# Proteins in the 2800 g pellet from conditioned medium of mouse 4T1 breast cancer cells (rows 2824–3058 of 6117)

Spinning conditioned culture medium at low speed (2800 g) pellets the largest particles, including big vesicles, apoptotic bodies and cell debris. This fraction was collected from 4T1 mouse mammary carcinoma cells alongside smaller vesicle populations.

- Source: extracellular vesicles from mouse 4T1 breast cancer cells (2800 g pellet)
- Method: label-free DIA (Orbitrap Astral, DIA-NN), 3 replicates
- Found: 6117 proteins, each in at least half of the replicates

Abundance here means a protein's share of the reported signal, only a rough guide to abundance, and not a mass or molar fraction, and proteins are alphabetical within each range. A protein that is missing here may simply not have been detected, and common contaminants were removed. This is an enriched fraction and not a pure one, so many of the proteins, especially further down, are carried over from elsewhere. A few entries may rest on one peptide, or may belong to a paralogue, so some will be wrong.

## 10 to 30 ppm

| Gene | Protein id |
| --- | --- |
| Acap2 | Q6ZQK5 |
| Acp5 | Q05117 |
| Acta2 | P62737 |
| Actrt2 | Q9D9L5 |
| Aip | O08915 |
| Alg11 | Q3TZM9 |
| Anapc4 | Q91W96 |
| Anln | Q8K298 |
| Ano8 | Q6PB70 |
| Arhgap18 | Q8K0Q5 |
| Arhgap5 | P97393 |
| Arhgef1 | Q61210 |
| Arl2 | Q9D0J4 |
| Armh3 | Q6PD19 |
| Asap1 | Q9QWY8 |
| Banf1 | O54962 |
| Birc6 | O88738 |
| Bloc1s1 | O55102 |
| Brcc3 | P46737 |
| Ca12 | Q8CI85 |
| Camk1 | Q91YS8 |
| Ccdc88a | Q5SNZ0 |
| Cdk4 | P30285 |
| Cdk5rap3 | Q99LM2 |
| Cers5 | Q9D6K9 |
| Chchd4 | Q8VEA4 |
| Cherp | Q8CGZ0 |
| Chid1 | Q922Q9 |
| Chmp2b | Q8BJF9 |
| Chst14 | Q80V53 |
| Ciapin1 | Q8WTY4 |
| Clasp1 | Q80TV8 |
| Clip1 | Q922J3 |
| Clpb | Q60649 |
| Clpx | Q9JHS4 |
| Clybl | Q8R4N0 |
| Cnot9 | Q9JKY0 |
| Commd2 | Q8BXC6 |
| Commd4 | Q9CQ02 |
| Coq5 | Q9CXI0 |
| Crot | Q9DC50 |
| Csk | P41241 |
| Cstf3 | Q99LI7 |
| Cul2 | Q9D4H8 |
| Dbi | P31786 |
| Ddx18 | Q8K363 |
| Dennd2d | Q91VV4 |
| Dnaaf10 | Q8BGF3 |
| Dnajb12 | Q9QYI4 |
| Dnajb14 | Q149L6 |
| Dpp7 | Q9ET22 |
| Drg2 | Q9QXB9 |
| Echdc1 | Q9D9V3 |
| Ecpas | Q6PDI5 |
| Ehd2 | Q8BH64 |
| Eif2b1 | Q99LC8 |
| Eif4a2 | P10630 |
| Eif4a3 | Q91VC3 |
| Elmod2 | Q8BGF6 |
| Emp2 | O88662 |
| Epb41l5 | Q8BGS1 |
| Epn2 | Q8CHU3 |
| Eps8 | Q08509 |
| Erbin | Q80TH2 |
| Erlec1 | Q8VEH8 |
| Exosc5 | Q9CRA8 |
| Exosc6 | Q8BTW3 |
| Fads3 | Q9JJE7 |
| Fam98b | Q80VD1 |
| Fdx2 | Q9CPW2 |
| Flt1 | P35969 |
| Frg1 | P97376 |
| Gatd3 | Q9D172 |
| Gbp1 | Q01514 |
| Gemin5 | Q8BX17 |
| Gmfb | Q9CQI3 |
| Gmppa | Q922H4 |
| Gpam | Q61586 |
| Gramd4 | Q8CB44 |
| Gstm2 | P15626 |
| Guf1 | Q8C3X4 |
| Hdlbp | Q8VDJ3 |
| Hectd1 | Q69ZR2 |
| Herc4 | Q6PAV2 |
| Hmox1 | P14901 |
| Hsd11b1 | P50172 |
| Hyi | Q8R1F5 |
| Il1rap | Q61730 |
| Inhba | Q04998 |
| Itga7 | Q61738 |
| Junb | P09450 |
| Kdelr3 | Q8R1L4 |
| Kif3a | P28741 |
| Klc1 | O88447 |
| Lemd2 | Q6DVA0 |
| Lima1 | Q9ERG0 |
| Lmbrd1 | Q8K0B2 |
| Loxl4 | Q924C6 |
| Lrch1 | P62046 |
| Lrrfip1 | Q3UZ39 |
| Macrod1 | Q922B1 |
| Map2 | P20357 |
| Mapk3 | Q63844 |
| Mcm4 | P49717 |
| Me3 | Q8BMF3 |
| Mgat4a | Q812G0 |
| Mgat5 | Q8R4G6 |
| Micu2 | Q8CD10 |
| Minpp1 | Q9Z2L6 |
| Mmp13 | P33435 |
| Mri1 | Q9CQT1 |
| Mrpl11 | Q9CQF0 |
| Mrpl13 | Q9D1P0 |
| Mrpl2 | Q9D773 |
| Mrpl47 | Q8K2Y7 |
| Mrps12 | O35680 |
| Mrps31 | Q61733 |
| Naa35 | Q6PHQ8 |
| Napg | Q9CWZ7 |
| Nat10 | Q8K224 |
| Ndufaf5 | A2APY7 |
| Nenf | Q9CQ45 |
| Nf1 | Q04690 |
| Nfkb1 | P25799 |
| Nqo1 | Q64669 |
| Nt5c3a | Q9D020 |
| Nudt8 | Q9CR24 |
| Numa1 | E9Q7G0 |
| Nup133 | Q8R0G9 |
| Nup210 | Q9QY81 |
| Oas1a | P11928 |
| Osbpl8 | B9EJ86 |
| Osgep | Q8BWU5 |
| Osmr | O70458 |
| Pabpn1 | Q8CCS6 |
| Pals1 | Q9JLB2 |
| Pard3 | Q99NH2 |
| Patj | Q63ZW7 |
| Pdcl3 | Q8BVF2 |
| Pde12 | Q3TIU4 |
| Pex10 | B1AUE5 |
| Pex13 | Q9D0K1 |
| Pfdn5 | Q9WU28 |
| Pkd2 | O35245 |
| Plekhh2 | Q8C115 |
| Plpbp | Q9Z2Y8 |
| Pofut1 | Q91ZW2 |
| Pomgnt1 | Q91X88 |
| Pomt2 | Q8BGQ4 |
| Pop7 | Q9DCH2 |
| Ppfibp1 | Q8C8U0 |
| Ppm1a | P49443 |
| Ppm1l | Q8BHN0 |
| Prkar2b | P31324 |
| Pter | Q60866 |
| Q91V76 | Q91V76 |
| Qtrt2 | B8ZXI1 |
| Rab13 | Q9DD03 |
| Rab4a | P56371 |
| Rab9a | Q9R0M6 |
| Ranbp2 | Q9ERU9 |
| Rhbdf1 | Q6PIX5 |
| Rhob | P62746 |
| Rhog | P84096 |
| Rhot2 | Q8JZN7 |
| Rida | P52760 |
| Ror1 | Q9Z139 |
| Rpf2 | Q9JJ80 |
| Rusf1 | Q91W34 |
| Safb | D3YXK2 |
| Scarf2 | P59222 |
| Scd2 | P13011 |
| Scrn2 | Q8VCA8 |
| Seh1l | Q8R2U0 |
| Serpinf1 | P97298 |
| Sigmar1 | O55242 |
| Sil1 | Q9EPK6 |
| Sirt2 | Q8VDQ8 |
| Slc25a36 | Q922G0 |
| Slc25a42 | Q8R0Y8 |
| Slc30a1 | Q60738 |
| Slc35b1 | P97858 |
| Slc67a1 | Q78KK3 |
| Slc6a8 | Q8VBW1 |
| Smad3 | Q8BUN5 |
| Smarca5 | Q91ZW3 |
| Smarce1 | O54941 |
| Smcr8 | Q3UMB5 |
| Smim7 | Q5RKS2 |
| Srrm2 | Q8BTI8 |
| Srrt | Q99MR6 |
| Srsf10 | Q9R0U0 |
| St3gal1 | P54751 |
| St6gal1 | Q64685 |
| Stag2 | O35638 |
| Stam | P70297 |
| Stbd1 | Q8C7E7 |
| Stk3 | Q9JI10 |
| Stx18 | Q8VDS8 |
| Stx3 | Q64704 |
| Suco | Q8C341 |
| Taco1 | Q8K0Z7 |
| Tcerg1 | Q8CGF7 |
| Tenm4 | Q3UHK6 |
| Them6 | Q80ZW2 |
| Tlr2 | Q9QUN7 |
| Tmem106a | Q8VC04 |
| Tnfrsf10b | Q9QZM4 |
| Top3b | Q9Z321 |
| Tram2 | Q924Z5 |
| Trappc12 | Q8K2L8 |
| Trappc5 | Q9CQA1 |
| Trappc6b | Q9D289 |
| Tsc22d1 | P62500 |
| Tsku | Q8CBR6 |
| Tst | P52196 |
| Tusc3 | Q8BTV1 |
| Twf2 | Q9Z0P5 |
| Tyk2 | Q9R117 |
| Ubl3 | Q9Z2M6 |
| Ubxn1 | Q922Y1 |
| Uqcc3 | Q8K2T4 |
| Ust | Q8BUB6 |
| Vac14 | Q80WQ2 |
| Vasp | P70460 |
| Vps36 | Q91XD6 |
| Vps45 | P97390 |
| Vrk1 | Q80X41 |
| Wdr12 | Q9JJA4 |
| Wdr18 | Q4VBE8 |
| Wnk1 | P83741 |
| Xrcc6 | P23475 |
| Yars2 | Q8BYL4 |
| Yipf3 | Q3UDR8 |
| Zc3hav1 | Q3UPF5 |